Title: PHGDH D-3-phosphoglycerate dehydrogenase in Sus scrofa

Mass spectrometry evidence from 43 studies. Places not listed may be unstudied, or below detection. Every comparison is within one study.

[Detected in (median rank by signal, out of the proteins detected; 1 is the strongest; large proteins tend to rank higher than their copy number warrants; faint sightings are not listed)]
pancreas: no. 80 of 6500 (2 studies, 65 to 96)
endometrium: no. 72 of 5100 (1 study)
pancreatic ductal organoids: no. 190 of 8300 (1 study)
cerebral cortex: no. 160 of 4600 (1 study)
caudate nucleus: no. 200 of 5100 (1 study)
liver: no. 170 of 3700 (2 studies, 83 to 250)
muscle satellite cells: no. 150 of 2700 (1 study)
kidney: no. 190 of 3300 (1 study)
liver: no. 140 of 1500 (1 study)
Sertoli cells: no. 34 of 59 (1 study)
WSL-R cells: no. 100 of 390 (1 study)
vocal fold: no. 230 of 1600 (1 study)
WSL cells: no. 340 of 3300 (2 studies, 220 to 460)
retina: no. 240 of 630 (2 studies, 240 to 250)
stomach pylorus: no. 600 of 3000 (1 study)
airway leukocytes: no. 660 of 2400 (1 study)
articular cartilage: no. 310 of 520 (1 study)
jejunum (Sus scrofa domesticus with Porcine epidemic diarrhea virus): no. 560 of 1300 (1 study)
skeletal muscle (upper arm): no. 640 of 1600 (1 study)
triceps brachii muscle: no. 520 of 950 (1 study)
skeletal muscle: no. 780 of 2100 (3 studies, 620 to 1700)
granulosa cells: no. 1100 of 3700 (2 studies, 940 to 1200)
peripheral blood mononuclear cells: no. 990 of 2800 (1 study)
skeletal muscle (thigh): no. 780 of 1700 (1 study)
anterior pituitary cells: no. 1600 of 6400 (1 study)
artery: no. 920 of 2100 (1 study)
breast: no. 990 of 2200 (1 study)
fermented sausage (Sus scrofa with Lactococcus lactis): no. 1000 of 1900 (1 study)
longissimus dorsi muscle: no. 1900 of 5100 (1 study)
lung: no. 1800 of 4600 (1 study)
left atrium: no. 2000 of 5200 (1 study)
lung: no. 2000 of 4200 (2 studies, 1200 to 2900)
adenohypophysis: no. 1700 of 2600 (1 study)
right atrium: no. 2500 of 5200 (1 study)
right ventricle: no. 2900 of 5000 (1 study)
left ventricle: no. 3000 of 5000 (1 study)

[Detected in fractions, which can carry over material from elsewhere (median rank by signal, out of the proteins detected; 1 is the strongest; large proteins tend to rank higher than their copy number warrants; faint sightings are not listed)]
kidney, cytosol: no. 49 of 1600 (1 study)
seminal plasma, extracellular vesicles: no. 88 of 1700 (3 studies, 76 to 100)
liver, cytosol: no. 120 of 1300 (1 study)
gastric parietal cells, tubulovesicles: no. 220 of 2400 (1 study)
liver, microsomes: no. 250 of 1800 (1 study)
gastric parietal cells, stimulation-associated vesicles: no. 380 of 2400 (1 study)
liver, microsomes: no. 360 of 1600 (1 study)

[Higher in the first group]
adenohypophysis of 6-month-old pigs | GHR knockout vs wild type | 2-fold (n=4)
jejunum of 7-day-old piglets | PEDV infection vs uninfected control | 2.8-fold (n=7)

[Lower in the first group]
backfat of Ningxiang barrow pigs | 240 days vs 60 days of age | 1.8-fold (n=3)
backfat of Ningxiang barrow pigs | 360 days vs 60 days of age | 1.5-fold (n=3)
liver microsomes of Göttingen minipigs | postnatal day 28 vs adult | 1.5-fold (n=4)
longissimus dorsi muscle of small-body Lijiang pigs | 6 months vs 0 months old, small-body Lijiang pigs | 4-fold (n=3)
skeletal muscle of domestic pigs | DMD exon 52 deletion vs wild type, 4 months old | 4.3-fold (n=4)

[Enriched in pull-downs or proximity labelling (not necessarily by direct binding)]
anti-GFP pull-downs from porcine WSL lung-derived cells expressing VPS39-GFP vs anti-GFP pull-downs from porcine WSL lung-derived cells expressing GFP | VPS39-GFP pull-down vs GFP alone, ASFV-infected | 2.2-fold (n=4)